**LRR1 – Leucine-rich repeat protein 1, Homo sapiens**

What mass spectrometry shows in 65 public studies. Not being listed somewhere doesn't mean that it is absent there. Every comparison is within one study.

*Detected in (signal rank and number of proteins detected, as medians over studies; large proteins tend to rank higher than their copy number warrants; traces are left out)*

- MDA-MB-231-LM2 cells; rank 2600 of 5600 (1 study)
- RC-K8 cells; rank 3500 of 7800 (1 study)
- KM12 cells; rank 3400 of 6700 (1 study)
- RKO cells; rank 3600 of 7400 (1 study)
- IMR-90 cells; rank 3900 of 8100 (1 study)
- LM2 cells; rank 4000 of 7400 (1 study)
- HaCaT cells (Homo sapiens with Human alphaherpesvirus 1); rank 3700 of 5800 (1 study)
- OCI-Ly1 cells; rank 4300 of 7900 (1 study)
- HCT116 cells; rank 5200 of 11000 (1 study)
- T47D cells; rank 3700 of 5600 (1 study)
- 1321N1 cells; rank 5300 of 11000 (1 study)
- PC-3 cells; rank 4800 of 9000 (1 study)
- HaCaT cells; rank 4300 of 7100 (2 studies, 3800 to 4800)
- MDA-MB-231 cells; rank 4500 of 7100 (4 studies, 2300 to 5300)
- MOLT-4 cells; rank 4200 of 6100 (1 study)
- BT-549 cells; rank 4500 of 7000 (1 study)
- K562 cells; rank 4600 of 7400 (2 studies, 4200 to 5000)
- fibroblasts (Homo sapiens with Human betaherpesvirus 5); rank 4500 of 6900 (1 study)
- TEX cells; rank 4500 of 6800 (1 study)
- HEK293 cells; rank 5800 of 11000 (1 study)
- U2OS cells; rank 5100 of 8300 (2 studies, 4800 to 5400)
- SW1463 cells; rank 5300 of 8600 (1 study)
- MCF7 cells; rank 5000 of 7600 (2 studies, 4200 to 5700)
- MIA PaCa-2 cells; rank 5300 of 8600 (1 study)
- Jurkat cells; rank 5300 of 8400 (3 studies, 4300 to 5600)
- lymphoma cell lines; rank 5600 of 9100 (1 study)
- NCI-H929 cells; rank 5600 of 8500 (1 study)
- NCI-H660 cells; rank 5900 of 9500 (1 study)
- BLM cells; rank 5300 of 7700 (1 study)
- induced pluripotent stem cells; rank 5500 of 8000 (3 studies, 4400 to 5600)
- HEK293T cells; rank 6000 of 9600 (3 studies, 1200 to 6100)
- JJN-3 cells; rank 5700 of 8400 (1 study)
- Huh7 cells; rank 6400 of 11000 (1 study)
- NALM-6 cells; rank 5600 of 8100 (1 study)
- LNCaP cells; rank 5900 of 8800 (1 study)
- embryonic stem cells; rank 6200 of 9000 (1 study)
- LS180 cells; rank 7300 of 11000 (1 study)

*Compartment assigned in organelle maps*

- nucleus; U2OS cells, NCI-H1568 cells, NCI-H1975 cells, NCI-H2009 cells, NCI-H727 cells

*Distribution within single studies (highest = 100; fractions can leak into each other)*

- HCC38 cells 100, SUM149PT cells 61, CAL-51 cells 59, BT-20 cells 55, down to HCC1419 cells 30

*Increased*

- human HCT116 colorectal cancer cells | BRG1 knockout after 8 months vs early time point | 1.6× (n=2)
- human HEK293T cells | MLN4924 (2 µM, 24 h) vs DMSO | 2.4× (n=3)
- human HT-1080 fibrosarcoma cells | elesclomol with CuCl2 vs vehicle (DMSO) | 1.6× (n=3)
- human IMR90 lung fibroblasts | 8 uM Bortezomib (4 h) vs untreated, proliferative cells | 2× (n=4)
- human IMR90 lung fibroblasts | 8 uM Bortezomib (4 h) vs untreated, senescent cells | 2.6× (n=4)
- human PSN1 pancreatic cancer cells | JNJ-64619178 plus indisulam (96 h) vs DMSO | 1.7× (n=8)
- human SK-N-BE2 neuroblastoma cells | VZV infection (48 h) vs uninfected | 2.4× (n=12)
- human SK-N-BE2 neuroblastoma cells | VZV infection (22 h) vs uninfected | 1.8× (n=4)
- human SK-N-BE2 neuroblastoma cells | VZV infection (30 h) vs uninfected | 1.9× (n=4)
- human U251 glioblastoma cells under continuous temozolomide treatment | temozolomide for 21 days vs untreated | 1.7× (n=5)

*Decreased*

- human A431 epidermoid carcinoma cells | gefitinib (48 h) vs untreated, both with BCL6 siRNA | 1.4× (n=3)
- cultured human cells (FamC set) | Torin vs DMSO | 1.5× (n=4)
- cultured human cells (FamB set) | Torin vs DMSO | 1.6× (n=4)
- cultured human cells (FamB set) | Torin plus ATR inhibitor vs Torin alone | 1.3× (n=4)
- human DU145 prostate cancer cells | GC7 vs untreated | 2× (n=3)
- embryoid bodies differentiated from human H9 embryonic stem cells vs human H9 embryonic stem cells | embryoid body differentiation vs undifferentiated stem cells | 1.4× (n=3)
- human HCC827 lung adenocarcinoma cells | gefitinib-resistant HCC827/GR vs parental HCC827 | quantified only in HCC827 parental (n=3)
- human HCT116 cells with auxin-inducible degron-tagged UPF1 | auxin-induced UPF1 depletion (12 h) vs DMSO | 1.6× (n=3)
- human HCT116 cells with auxin-inducible degron-tagged UPF1 | auxin-induced UPF1 depletion (15 h) vs DMSO | 1.7× (n=5)
- human HCT116 cells with auxin-inducible degron-tagged UPF1 | auxin-induced UPF1 depletion (18 h) vs DMSO | 1.7× (n=5)
- human HCT116 cells with auxin-inducible degron-tagged UPF1 | auxin-induced UPF1 depletion (24 h) vs DMSO | 2× (n=4)
- human HEK293T cells | DMAC1 knockout vs wild type | quantified only in wild type (n=3)
- human HEK293T cells | NDUFAF1 knockout vs wild type | 2.5× (n=3)
- human HepG2 hepatoma cells | acetaminophen vs DMSO vehicle | 1.7× (n=3)
- human HT29 colorectal cancer cells | PHD2 and GSTP1 double knockout vs control | 3.5× (n=3)
- NP-40-insoluble fraction of human IMR90 lung fibroblasts | replicative senescent vs proliferative | 1.7× (n=4)
- NP-40-insoluble fraction of human IMR90 lung fibroblasts | replicative senescent vs proliferative, both ATP-supplemented | 2.1× (n=4)
- proliferative early-passage human IMR90 lung fibroblasts | Inflachromene (5 days) vs untreated | quantified only in untreated (n=3)
- proliferative early-passage human IMR90 lung fibroblasts | DMAG-17 (3 days) vs untreated | quantified only in untreated (n=3)
- proliferative early-passage human IMR90 lung fibroblasts | serum starvation (0.01% FBS, 1 day) vs complete medium | quantified only in untreated (n=3)
- proliferative early-passage human IMR90 lung fibroblasts | hydrogen peroxide (2 h, lysed 24 h later) vs untreated | 6.8× (n=3)
- human IMR90 lung fibroblasts | replicative senescence vs proliferative cells | 2.2× (n=4)
- human IMR90 lung fibroblasts | replicative senescence vs proliferative | 1.8× (n=4)
- H9 human embryonic stem cells differentiating into induced neurons by NGN2 induction | day 2 vs day 0 of neuronal differentiation | 1.4× (n=2)
- H9 human embryonic stem cells differentiating into induced neurons by NGN2 induction | day 4 vs day 0 of neuronal differentiation | 1.8× (n=2)
- H9 human embryonic stem cells differentiating into induced neurons by NGN2 induction | day 6 vs day 0 of neuronal differentiation | 1.6× (n=2)
- H9 human embryonic stem cells differentiating into induced neurons by NGN2 induction | day 8 vs day 0 of neuronal differentiation | 2.4× (n=2); this study has 2 more such comparisons
- human iPSC-derived cells carrying doxycycline-inducible NGN2, cultured feeder-free | day 7 of neuronal induction vs undifferentiated iPSCs | quantified only in iPSC (n=3)
- human iPSC-derived cells carrying doxycycline-inducible NGN2, cultured feeder-free | day 14 of neuronal induction vs undifferentiated iPSCs | quantified only in iPSC (n=3)
- human induced pluripotent stem cells differentiated into keratinocytes in culture | day 17 of differentiation vs day 0 | quantified only in Day 0 (n=5)
- human KOLF2.1J iPSCs differentiated into neurons in culture | day 7 of neuronal differentiation vs undifferentiated iPSCs | 7.8× (n=5)
- human KOLF2.1J iPSCs differentiated into neurons in culture | day 10 of neuronal differentiation vs undifferentiated iPSCs | quantified only in day 0 (n=5)
- human KOLF2.1J iPSCs differentiated into neurons in culture | day 14 of neuronal differentiation vs undifferentiated iPSCs | 11× (n=5)
- human KOLF2.1J iPSCs differentiated into neurons in culture | day 28 of neuronal differentiation vs undifferentiated iPSCs | quantified only in day 0 (n=5)
- chronically BRAF-inhibitor adapted human K029A melanoma cells | pitavastatin (24 h) vs DMSO, in LacZ-expressing cells | 1.4× (n=3)
- human LNCaP cells | compound T (48 h) vs DMSO | 4.4× (n=3)
- human MDA-MB-231 breast cancer cells | palbociclib (7 days) vs DMSO, in serum-containing medium | 2.3× (n=2)
- human MDA-MB-231 breast cancer cells | palbociclib (7 days) vs DMSO, serum-free medium for the last 24 h | 2.1× (n=3)
- human MDA-MB-231 triple-negative breast cancer cells | radioresistant vs parental (radiosensitive) | 3.6× (n=3)
- human MM.1S multiple myeloma cells | palbociclib (24 h) vs DMSO | 1.9× (n=2)
- human MM.1S multiple myeloma cells | YKL-06-102 (24 h) vs DMSO | 1.8× (n=2)
- human MM.1S multiple myeloma cells | E14 (1 µM, 18 h) vs DMSO | 2.6× (n=4)
- human NCI-H1944 lung adenocarcinoma cells | IFN-γ (48 h) vs no IFN-γ, both with PTP4A1 siRNA | 1.4× (n=3)
- human PANC-1 pancreatic cancer cells | PRLX-93936 (500 nM, 10 h) vs DMSO | 1.7× (n=3)
- human PANC-1 pancreatic cancer cells | RMC-7977 (168 h) vs DMSO | 6.9× (n=3)
- human PC3 cells | compound T (48 h) vs DMSO | 2.3× (n=3)
- human PC-3 prostate cancer cells | β-boswellic acid (50 µM, 48 h) vs untreated | 3.7× (n=3)
- human SH-SY5Y neuroblastoma cells | differentiation for 10 days vs undifferentiated, wild type | quantified only in WT undifferentiated (n=3)
- human SU-DHL-6 diffuse large B cell lymphoma cells | DOT1L inhibitor plus EZH2 inhibitor vs DMSO | 1.9× (n=4)
- human SW1222 colorectal cancer cells | hypoxia vs normoxia, both at pH 6.4 | 5.3× (n=3)
- human SW1222 colorectal cancer cells | acidic pH 6.4 vs pH 7.4, both in hypoxia | 5.3× (n=3)
- PMA-differentiated human THP-1 macrophages | MVA infection (12 h) vs mock-infected (12 h) | 2× (n=2)
- PMA-differentiated human THP-1 macrophages | MVA infection with cytosine arabinoside (12 h) vs mock-infected (12 h) | 1.6× (n=2)
- PMA-differentiated human THP-1 macrophages | heat-inactivated MVA (12 h) vs mock-infected (12 h) | 1.9× (n=2)

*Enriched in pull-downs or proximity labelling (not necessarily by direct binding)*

- anti-FLAG/STREP affinity purifications from human HEK293T cells | FLAG-STREP-Elongin-C/MYC-Elongin-B pull-down vs FLAG-STREP empty vector pull-down | quantified only in Elongin-C bait (n=3)